# Neurofascin-directed cell-surface proximity labeling in rat hippocampal neurons at 21 days in vitro

Cultured embryonic rat hippocampal neurons were labeled live with a neurofascin ectodomain antibody and an HRP-conjugated secondary antibody, so that biotin-phenol radicals tag extracellular proteins near neurofascin. Biotinylated proteins were recovered on streptavidin and compared with samples lacking the neurofascin antibody. By three weeks the axon initial segment is mature and surrounded by its extracellular matrix. Spectra were matched to mouse sequences, so rat proteins carry mouse names.

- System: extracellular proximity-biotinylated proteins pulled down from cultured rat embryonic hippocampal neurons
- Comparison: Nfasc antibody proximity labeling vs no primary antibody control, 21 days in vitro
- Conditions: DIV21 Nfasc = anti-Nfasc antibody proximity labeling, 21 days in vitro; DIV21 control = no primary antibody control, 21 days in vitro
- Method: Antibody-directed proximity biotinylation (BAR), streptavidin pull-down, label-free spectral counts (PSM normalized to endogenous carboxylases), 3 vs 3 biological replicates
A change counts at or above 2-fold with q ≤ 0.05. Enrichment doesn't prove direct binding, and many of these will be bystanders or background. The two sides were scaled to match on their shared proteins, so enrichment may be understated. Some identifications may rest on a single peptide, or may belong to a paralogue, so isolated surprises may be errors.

Of 2115 proteins tested, 176 were enriched.

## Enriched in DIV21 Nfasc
- Cntn1 | 87-fold, 3/3 agree
- Nrxn1 | 86-fold, 3/3 agree
- L1cam | 75-fold, 3/3 agree
- Ctnnb1 | 74-fold, 3/3 agree
- Nfasc | 73-fold, 3/3 agree
- Tenm4 | 72-fold, 3/3 agree
- Plxna4 | 68-fold, 3/3 agree
- Ctnna2 | 66-fold, 3/3 agree
- Lrp1 | 57-fold, 3/3 agree
- Tenm2 | 52-fold, 3/3 agree
- Ptprz1 | 50-fold, 3/3 agree
- Ptprs | 47-fold, 3/3 agree
- Nrxn3 | 47-fold, 3/3 agree
- Plxna1 | 46-fold, 3/3 agree
- Nrcam | 46-fold, 3/3 agree
- Plxnb2 | 46-fold, 3/3 agree
- Neo1 | 42-fold, 3/3 agree
- Lamb1 | 41-fold, 3/3 agree
- Csmd1 | 38-fold, 3/3 agree
- Cdh2 | 35-fold, 3/3 agree
- Tenm1 | 34-fold, 3/3 agree
- Plxna2 | 34-fold, 3/3 agree
- Itgav | 34-fold, 3/3 agree
- Ptprd | 33-fold, 3/3 agree
- Ncam2 | 33-fold, 3/3 agree
- Sdk2 | 33-fold, 3/3 agree
- Egfr | 33-fold, 3/3 agree
- Adgrl1 | 32-fold, 3/3 agree
- Astn1 | 32-fold, 3/3 agree
- Celsr2 | 31-fold, 3/3 agree
- Grm5 | 30-fold, 3/3 agree
- Dcc | 30-fold, 3/3 agree
- Slc4a4 | 29-fold, 3/3 agree
- Ncam1 | 27-fold, 3/3 agree
- Jup | 27-fold, 3/3 agree
- Nrp1 | 27-fold, 3/3 agree
- Fat3 | 27-fold, 3/3 agree
- Cntnap4 | 27-fold, 3/3 agree
- Lamc1 | 26-fold, 3/3 agree
- Adgrl3 | 26-fold, 3/3 agree
- Tnr | 25-fold, 3/3 agree
- Cntnap2 | 25-fold, 3/3 agree
- Igsf3 | 25-fold, 3/3 agree
- Tenm3 | 24-fold, 3/3 agree
- Igsf8 | 24-fold, 3/3 agree
- Ptprf | 23-fold, 3/3 agree
- Lama1 | 23-fold, 3/3 agree
- Cacna2d1 | 22-fold, 3/3 agree
- Nid1 | 22-fold, 3/3 agree
- Negr1 | 20-fold, 3/3 agree
- Lrrc4b | 20-fold, 3/3 agree
- Nrp2 | 20-fold, 3/3 agree
- Gria2 | 20-fold, 3/3 agree
- Cxadr | 19-fold, 3/3 agree
- Cdh6 | 19-fold, 3/3 agree
- Itgb1 | 18-fold, 3/3 agree
- Lingo1 | 18-fold, 3/3 agree
- Nlgn3 | 18-fold, 3/3 agree
- Robo1 | 17-fold, 3/3 agree
- Cdh13 | 17-fold, 3/3 agree
- Ephb2 | 17-fold, 3/3 agree
- Crtac1 | 17-fold, 3/3 agree
- Cdh11 | 17-fold, 3/3 agree
- Gpc4 | 16-fold, 3/3 agree
- Igsf21 | 16-fold, 3/3 agree
- Csmd3 | 16-fold, 3/3 agree
- Cspg4 | 15-fold, 3/3 agree
- Islr2 | 15-fold, 3/3 agree
- Celsr3 | 14-fold, 3/3 agree
- Cntnap1 | 13-fold, 3/3 agree
- Cdh4 | 13-fold, 3/3 agree
- Chl1 | 13-fold, 3/3 agree
- Kiaa1549 | 13-fold, 3/3 agree
- Celsr1 | 13-fold, 3/3 agree
- Plxnc1 | 13-fold, 3/3 agree
- Plxnb1 | 13-fold, 3/3 agree
- Mfge8 | 13-fold, 3/3 agree
- Alcam | 12-fold, 3/3 agree
- Ephb1 | 12-fold, 3/3 agree
- Nptxr | 12-fold, 3/3 agree
- Lrrc8a | 12-fold, 3/3 agree
- Ctnna1 | 12-fold, 3/3 agree
- Plxna3 | 12-fold, 3/3 agree
- Ddr1 | 11-fold, 3/3 agree
- Atp1a1 | 11-fold, 3/3 agree
- Dchs1 | 11-fold, 3/3 agree
- Cdh10 | 11-fold, 3/3 agree
- Itgb5 | 11-fold, 3/3 agree
- Epha4 | 11-fold, 3/3 agree
- Cntfr | 11-fold, 3/3 agree
- Pcdh19 | 10-fold, 3/3 agree
- Cadm3 | 10-fold, 3/3 agree
- Vcan | 9.9-fold, 3/3 agree
- Dag1 | 9.8-fold, 3/3 agree
- Cyfip2 | 9.7-fold, 3/3 agree
- Nlgn2 | 9.7-fold, 3/3 agree
- Gabbr2 | 9.7-fold, 3/3 agree
- Notch2 | 9.6-fold, 3/3 agree
- Cadm1 | 9.6-fold, 3/3 agree
- Kctd12 | 9.5-fold, 3/3 agree
- Ptpra | 9.4-fold, 3/3 agree
- Gria1 | 9.4-fold, 3/3 agree
- Rgma | 9.4-fold, 3/3 agree
- Ntm | 9.3-fold, 3/3 agree
- Tfrc | 9.3-fold, 3/3 agree
- Atp1a3 | 8.9-fold, 3/3 agree
- Megf10 | 8.7-fold, 3/3 agree
- Mdga2 | 8.6-fold, 3/3 agree
- Igf1r | 8.6-fold, 3/3 agree
- Atp1a2 | 8.4-fold, 3/3 agree
- Icam5 | 8.1-fold, 3/3 agree
- Ntng2 | 8.1-fold, 3/3 agree
- Gabbr1 | 8.1-fold, 3/3 agree
- Ptprj | 8-fold, 3/3 agree
- Pcdh8 | 7.9-fold, 3/3 agree
- Efnb3 | 7.9-fold, 3/3 agree
- Lrrc8d | 7.9-fold, 3/3 agree
- Ntrk2 | 7.7-fold, 3/3 agree
- Brinp1 | 7.7-fold, 3/3 agree
- Ptprk | 7.6-fold, 3/3 agree
- Olfm1 | 7.3-fold, 3/3 agree
- Nptx1 | 7.3-fold, 3/3 agree
- Bcan | 7.3-fold, 3/3 agree
- Erbb4 | 7.2-fold, 3/3 agree
- Nckap1 | 7.1-fold, 3/3 agree
- Ptk7 | 7-fold, 3/3 agree
- Nectin1 | 7-fold, 3/3 agree
- Grm3 | 7-fold, 3/3 agree
- Lgi1 | 6.8-fold, 3/3 agree
- Cnr1 | 6.8-fold, 3/3 agree
- Slit2 | 6.8-fold, 3/3 agree
- Notch1 | 6.5-fold, 3/3 agree
- Lsamp | 6.5-fold, 3/3 agree
- Slc39a10 | 6.2-fold, 3/3 agree
- Adgrb2 | 6.2-fold, 3/3 agree
- Ptpro | 6.2-fold, 3/3 agree
- Adam22 | 6.1-fold, 3/3 agree
- Cdh8 | 6.1-fold, 3/3 agree
- Lrrc8c | 6.1-fold, 3/3 agree
- Ly6h | 6.1-fold, 3/3 agree
- Adam23 | 6.1-fold, 3/3 agree
- Edil3 | 6.1-fold, 3/3 agree
- Epha7 | 6.1-fold, 3/3 agree
- Wasf1 | 6.1-fold, 3/3 agree
- Slitrk4 | 6-fold, 3/3 agree
- Nlgn1 | 5.8-fold, 3/3 agree
- Rtn4rl2 | 5.8-fold, 3/3 agree
- Prnp | 5.7-fold, 3/3 agree
- Gabrb3 | 5.5-fold, 3/3 agree
- Brinp2 | 5.5-fold, 3/3 agree
- Gpc6 | 5.5-fold, 3/3 agree
- Cyfip1 | 5.4-fold, 3/3 agree
- Insr | 5.1-fold, 3/3 agree
- Gpc1 | 5.1-fold, 3/3 agree
- Atp1b2 | 5.1-fold, 3/3 agree
- Omg | 5.1-fold, 3/3 agree
- Dcbld2 | 5-fold, 3/3 agree
- Ephb3 | 5-fold, 3/3 agree
- Lrrc4c | 5-fold, 3/3 agree
- App | 5-fold, 3/3 agree
- Adgrb1 | 5-fold, 3/3 agree
- Gabrb1 | 5-fold, 3/3 agree
- Gabrg2 | 5-fold, 3/3 agree
- Thsd7a | 5-fold, 3/3 agree
- Unc5c | 5-fold, 3/3 agree
- Gria4 | 4.7-fold, 3/3 agree
- Fam171a2 | 4.7-fold, 3/3 agree
- Fat4 | 4.5-fold, 3/3 agree
- Slc1a3 | 4.2-fold, 3/3 agree
- Gpr158 | 4.2-fold, 3/3 agree
- Aplp2 | 4.2-fold, 3/3 agree
- Pdcd6ip | 4.1-fold, 3/3 agree
- Agrn | 3.8-fold, 3/3 agree
- Itm2c | 3.4-fold, 3/3 agree
- Atp1b1 | 3.1-fold, 3/3 agree
- Adam11 | 2.9-fold, 3/3 agree

Contactin-1, a GPI-anchored adhesion molecule that binds neurofascin and Nrcam, is the most enriched protein, alongside neurofascin, Nrcam and L1cam themselves. Other rows include neurexins, teneurins, receptor tyrosine phosphatases and matrix components such as laminin beta-1. These are mixed cultures, and proteins such as Cspg4 and Egfr are more typical of glial cells than of neurons.